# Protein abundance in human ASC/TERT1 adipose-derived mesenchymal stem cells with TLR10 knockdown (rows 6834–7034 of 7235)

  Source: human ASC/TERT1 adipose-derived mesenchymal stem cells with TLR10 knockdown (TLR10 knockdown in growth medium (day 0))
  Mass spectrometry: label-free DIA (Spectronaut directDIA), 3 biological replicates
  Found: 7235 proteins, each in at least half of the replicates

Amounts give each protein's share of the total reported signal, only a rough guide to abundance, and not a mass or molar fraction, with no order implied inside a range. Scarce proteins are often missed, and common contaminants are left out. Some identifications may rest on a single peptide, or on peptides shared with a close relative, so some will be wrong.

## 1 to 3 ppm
  ABHD13 Protein ABHD13
  ABHD5 1-acylglycerol-3-phosphate O-acyltransferase ABHD5
  ABI3BP Target of Nesh-SH3
  ABL2 Tyrosine-protein kinase ABL2
  ACAP3 Arf-GAP with coiled-coil, ANK repeat and PH domain-containing protein 3
  ADAM15 Disintegrin and metalloproteinase domain-containing protein 15
  AHCYL2 Adenosylhomocysteinase 3
  ALG10/ALG10B Dol-P-Glc:Glc(2)Man(9)GlcNAc(2)-PP-Dol alpha-1,2-glucosyltransferase
  ALKBH7 Alpha-ketoglutarate-dependent dioxygenase alkB homolog 7, mitochondrial
  ANKDD1A Ankyrin repeat and death domain-containing protein 1A
  AR Androgen receptor
  ARRDC1 Arrestin domain-containing protein 1
  ASB1 Ankyrin repeat and SOCS box protein 1
  ATP6V1E2 V-type proton ATPase subunit E 2
  B4GAT1 Beta-1,4-glucuronyltransferase 1
  BDP1 Transcription factor TFIIIB component B'' homolog
  BLTP3B Bridge-like lipid transfer protein family member 3B
  BMP1 Bone morphogenetic protein 1
  C18orf32 UPF0729 protein C18orf32
  C1QTNF8 Complement C1q tumor necrosis factor-related protein 8
  CASP2 Caspase-2
  CCDC28B Coiled-coil domain-containing protein 28B
  CCDC39 Coiled-coil domain-containing protein 39
  CCDC82 Coiled-coil domain-containing protein 82
  CCDC85C Coiled-coil domain-containing protein 85C
  CDKN2AIPNL CDKN2AIP N-terminal-like protein
  CDR2 Cerebellar degeneration-related protein 2
  CENPE Centromere-associated protein E
  CEP57L1 Centrosomal protein CEP57L1
  CHAF1B Chromatin assembly factor 1 subunit B
  COA5 Cytochrome c oxidase assembly factor 5
  COL4A6 Collagen alpha-6(IV) chain
  CYTH2 Cytohesin-2
  DAG1 Dystroglycan 1
  DAW1 Dynein assembly factor with WD repeat domains 1
  DENND3 DENN domain-containing protein 3
  DENND4B DENN domain-containing protein 4B
  DGKG Diacylglycerol kinase gamma
  DHODH Dihydroorotate dehydrogenase (quinone), mitochondrial
  DLGAP5 Disks large-associated protein 5
  DNAH12 Dynein axonemal heavy chain 12
  DNAH2 Dynein axonemal heavy chain 2
  DRC7 Dynein regulatory complex subunit 7
  DTD2 D-aminoacyl-tRNA deacylase 2
  DUS3L tRNA-dihydrouridine(47) synthase [NAD(P)(+)]-like
  DUSP11 RNA/RNP complex-1-interacting phosphatase
  DVL3 Segment polarity protein dishevelled homolog DVL-3
  EDIL3 EGF-like repeat and discoidin I-like domain-containing protein 3
  ELOA2 Elongin-A2
  ENG Endoglin
  ENTR1 Endosome-associated-trafficking regulator 1
  EPB41L1 Band 4.1-like protein 1
  EVI5 Ecotropic viral integration site 5 protein homolog
  EVX2 Homeobox even-skipped homolog protein 2
  FADS3 Fatty acid desaturase 3
  FAM118A Protein FAM118A
  FASTK Fas-activated serine/threonine kinase
  FCSK L-fucose kinase
  FHIP2B FHF complex subunit HOOK-interacting protein 2B
  FPR1 fMet-Leu-Phe receptor
  GALNTL6 Polypeptide N-acetylgalactosaminyltransferase-like 6
  GARIN1B Golgi-associated RAB2 interactor protein 1B
  GET1 Guided entry of tail-anchored proteins factor 1
  GINS4 DNA replication complex GINS protein SLD5
  GJA5 Gap junction alpha-5 protein
  GSTA4 Glutathione S-transferase A4
  H2BK1 Histone H2B type 2-K1
  HACL1 2-hydroxyacyl-CoA lyase 1
  HIVEP3 Transcription factor HIVEP3
  HNMT Histamine N-methyltransferase
  HNRNPA1L2 Heterogeneous nuclear ribonucleoprotein A1-like 2
  HSD11B1 11-beta-hydroxysteroid dehydrogenase 1
  HSD3B7 3 beta-hydroxysteroid dehydrogenase type 7
  IFI44 Interferon-induced protein 44
  IFI44L Interferon-induced protein 44-like
  IFT70A Intraflagellar transport protein 70A
  IGFBP4 Insulin-like growth factor-binding protein 4
  IL1R1 Interleukin-1 receptor type 1
  INO80 Chromatin-remodeling ATPase INO80
  IREB2 Iron-responsive element-binding protein 2
  ITGA6 Integrin alpha-6
  ITPRIPL2 Inositol 1,4,5-trisphosphate receptor-interacting protein-like 2
  IVNS1ABP Influenza virus NS1A-binding protein
  JAM2 Junctional adhesion molecule B
  JDP2 Jun dimerization protein 2
  JOSD1 Josephin-1
  KALRN Kalirin
  KCNA2 Potassium voltage-gated channel subfamily A member 2
  KCNT1 Potassium channel subfamily T member 1
  KCTD18 BTB/POZ domain-containing protein KCTD18
  KDM2A Lysine-specific demethylase 2A
  KHDRBS3 KH domain-containing, RNA-binding, signal transduction-associated protein 3
  KIF4A Chromosome-associated kinesin KIF4A
  KLHL26 Kelch-like protein 26
  KPTN KICSTOR complex protein kaptin
  LAMA1 Laminin subunit alpha-1
  LDAF1 Lipid droplet assembly factor 1
  LHFPL6 LHFPL tetraspan subfamily member 6 protein
  LPGAT1 Acyl-CoA:lysophosphatidylglycerol acyltransferase 1
  LRRC8E Volume-regulated anion channel subunit LRRC8E
  MAGED4 Melanoma-associated antigen D4
  MANBAL Protein MANBAL
  MAP9 Microtubule-associated protein 9
  MBD3 Methyl-CpG-binding domain protein 3
  MEI1 Meiosis inhibitor protein 1
  METTL5 rRNA N(6)-adenosine-methyltransferase METTL5
  MLPH Melanophilin
  MMADHC Cobalamin trafficking protein CblD
  MPLKIP M-phase-specific PLK1-interacting protein
  MTG1 Mitochondrial ribosome-associated GTPase 1
  MYO19 Unconventional myosin-XIX
  NAB1 NGFI-A-binding protein 1
  NBEAL1 Neurobeachin-like protein 1
  NHEJ1 Non-homologous end-joining factor 1
  NTM Neurotrimin
  NUF2 Kinetochore protein Nuf2
  OLFML2B Olfactomedin-like protein 2B
  OSMR Oncostatin-M-specific receptor subunit beta
  PARL Presenilin-associated rhomboid-like protein, mitochondrial
  PBX2 Pre-B-cell leukemia transcription factor 2
  PCNT Pericentrin
  PEX7 Peroxisomal targeting signal 2 receptor
  PGGHG Protein-glucosylgalactosylhydroxylysine glucosidase
  PIWIL2 Piwi-like protein 2
  PKHD1 Fibrocystin
  PLA2G12A Group XIIA secretory phospholipase A2
  PLCB1 1-phosphatidylinositol 4,5-bisphosphate phosphodiesterase beta-1
  POLRMT DNA-directed RNA polymerase, mitochondrial
  PPP1R3D Protein phosphatase 1 regulatory subunit 3D
  PRKD1 Serine/threonine-protein kinase D1
  PRR12 Proline-rich protein 12
  PTS 6-pyruvoyl tetrahydrobiopterin synthase
  PUS3 tRNA pseudouridine(38/39) synthase
  PWWP3A PWWP domain-containing DNA repair factor 3A
  R3HCC1L Coiled-coil domain-containing protein R3HCC1L
  RAB30 Ras-related protein Rab-30
  RAB3A Ras-related protein Rab-3A
  RAB3IL1 Guanine nucleotide exchange factor for Rab-3A
  RCAN1 Calcipressin-1
  RCOR3 REST corepressor 3
  REPIN1 DNA-binding protein REPIN1
  RFTN2 Raftlin-2
  RIF1 Telomere-associated protein RIF1
  RNF151 RING finger protein 151
  RNF168 E3 ubiquitin-protein ligase RNF168
  ROMO1 Reactive oxygen species modulator 1
  SARAF Store-operated calcium entry-associated regulatory factor
  SDAD1 Protein SDA1 homolog
  SELENOW Selenoprotein W
  SERINC3 Serine incorporator 3
  SETD2 Histone-lysine N-methyltransferase SETD2
  SETX Probable helicase senataxin
  SLC35A2 UDP-galactose translocator
  SLC39A6 Zinc transporter ZIP6
  SLC4A2 Anion exchange protein 2
  SLC8B1 Mitochondrial sodium/calcium exchanger protein
  SLIT2 Slit homolog 2 protein
  SNAP47 Synaptosomal-associated protein 47
  SOD3 Extracellular superoxide dismutase [Cu-Zn]
  SPICE1 Spindle and centriole-associated protein 1
  SRGN Serglycin
  ST7 Suppressor of tumorigenicity 7 protein
  STEAP1 STEAP1 protein
  STIMATE Store-operated calcium entry regulator STIMATE
  STRADA STE20-related kinase adapter protein alpha
  SULF1 Extracellular sulfatase Sulf-1
  SUPT20H Transcription factor SPT20 homolog
  SYNJ1 Synaptojanin-1
  SYTL4 Synaptotagmin-like protein 4
  TBX3 T-box transcription factor TBX3
  TENM1 Teneurin-1
  THBS2 Thrombospondin-2
  TLR3 Toll-like receptor 3
  TMBIM6 Bax inhibitor 1
  TMEM184B Transmembrane protein 184B
  TMEM35B Transmembrane protein 35B
  TMEM41B Transmembrane protein 41B
  TMEM51 Transmembrane protein 51
  TSKU Tsukushi
  TSPO Translocator protein
  TTI2 TELO2-interacting protein 2
  TXNL4B Thioredoxin-like protein 4B
  TYW5 tRNA wybutosine-synthesizing protein 5
  UHRF1 E3 ubiquitin-protein ligase UHRF1
  ULBP1 UL16-binding protein 1
  UNC13B Protein unc-13 homolog B
  UQCC2 Ubiquinol-cytochrome c reductase complex assembly factor 2
  USP3 Ubiquitin carboxyl-terminal hydrolase 3
  VLDLR Very low-density lipoprotein receptor
  VPS13A Intermembrane lipid transfer protein VPS13A
  WDHD1 WD repeat and HMG-box DNA-binding protein 1
  WDR59 GATOR2 complex protein WDR59
  XPR1 Solute carrier family 53 member 1
  ZBTB14 Zinc finger and BTB domain-containing protein 14
  ZMAT3 Zinc finger matrin-type protein 3
  ZNF362 Zinc finger protein 362
  ZNF503 Zinc finger protein 503
  ZNF595 Zinc finger protein 595
  ZNF675 Zinc finger protein 675
  ZNF732/ZNF141 Zinc finger protein 732
  ZNF845 Zinc finger protein 845